== Aspartate-semialdehyde dehydrogenase (asd), Clostridioides difficile [Q17ZW9] ==

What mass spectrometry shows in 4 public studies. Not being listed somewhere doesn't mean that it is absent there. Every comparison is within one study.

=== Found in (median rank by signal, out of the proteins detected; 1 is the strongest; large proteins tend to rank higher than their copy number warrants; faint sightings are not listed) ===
cultured cells — rank 220 of 1600 (3 studies, 200 to 230)
cultured cells (Clostridioides difficile with Agathobacter rectalis) — rank 330 of 1700 (1 study)

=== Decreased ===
spores vs vegetative cells [spores of Clostridioides difficile 630 vs vegetative cells of Clostridioides difficile 630 grown in culture]: 3.9x (n=3)